# rplL – Large ribosomal subunit protein bL12, Flavobacterium johnsoniae [A5FIJ2]

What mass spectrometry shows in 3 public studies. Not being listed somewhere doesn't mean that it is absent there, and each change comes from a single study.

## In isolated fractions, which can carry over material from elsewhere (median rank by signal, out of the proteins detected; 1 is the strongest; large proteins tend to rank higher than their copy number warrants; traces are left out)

* cultured cells, 50S ribosomal subunits | no. 4 of 80 (1 study)
* cultured cells, 70S ribosomes | no. 12 of 81 (1 study)
* cultured cells, membranes | no. 73 of 1600 (1 study)
* cultured cells, soluble fraction | no. 710 of 2400 (1 study)